## xerC Tyrosine recombinase XerC in Staphylococcus aureus

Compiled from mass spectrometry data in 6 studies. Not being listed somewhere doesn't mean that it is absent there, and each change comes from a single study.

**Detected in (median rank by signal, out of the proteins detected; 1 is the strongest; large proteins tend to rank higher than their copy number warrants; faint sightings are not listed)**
- cultured cells; no. 1000 of 1700 (2 studies, 900 to 1200)

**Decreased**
- monensin-resistant mutant 2 vs susceptible parent strain — Staphylococcus aureus USA300 JE2 strains grown in Mueller-Hinton broth — 1.3× (n=2)
- monensin-resistant mutant 3 vs susceptible parent strain — Staphylococcus aureus USA300 JE2 strains grown in Mueller-Hinton broth — 1.4× (n=2)
- 3.13 µM I16 vs DMSO, exponential phase — Staphylococcus aureus NCTC 8325 cultures in exponential growth phase — 1.8× (n=3)
- 3.13 µM I16 vs DMSO, stationary phase — Staphylococcus aureus NCTC 8325 cultures in stationary growth phase — 1.8× (n=3)
- 500 µM 2,2-dipyridyl (6 h) vs untreated — Staphylococcus aureus USA300 LAC wild-type cells grown in TSB — 2.1× (n=3)
- 6 µM L15 (5 h) vs DMSO — Staphylococcus aureus USA300 Lac (JE2) cells — 1.9× (n=4)
- 16 h vs 3 h of growth — cells of Staphylococcus aureus USA300 LAC grown in TSB — 2.5× (n=4)